Large ribosomal subunit protein eL30 (RPL30) in Gallus gallus [P67883]

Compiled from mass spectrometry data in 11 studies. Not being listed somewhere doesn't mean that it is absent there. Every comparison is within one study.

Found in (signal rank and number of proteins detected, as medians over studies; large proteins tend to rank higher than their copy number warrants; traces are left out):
- midbrain; #270 of 5800 (1 study)
- egg tooth; #170 of 1400 (1 study)
- brain; #380 of 6300 (1 study)
- upper beak epithelium; #210 of 1500 (1 study)
- bursa of Fabricius (Gallus gallus with Reticuloendotheliosis virus); #510 of 5600 (1 study)
- liver; #400 of 3300 (2 studies, 160 to 630)
- DF-1 cells (Gallus gallus with Infectious bursal disease virus); #400 of 2900 (1 study)
- embryonic fibroblasts; #380 of 2300 (1 study)
- skeletal muscle; #260 of 1000 (1 study)
- DF-1 cells; #610 of 2800 (1 study)
- DT40 cells; #920 of 5100 (2 studies, 370 to 1500)

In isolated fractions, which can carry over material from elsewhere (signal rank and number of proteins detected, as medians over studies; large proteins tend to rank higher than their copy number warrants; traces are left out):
- DT40 cells, chromatin; #320 of 4200 (1 study)

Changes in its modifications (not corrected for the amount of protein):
- S10 phosphorylation (P67883): chicken embryos (blastoderm); 4 h incubation at 37.8 °C vs diapause: 1.5-fold higher (n=3)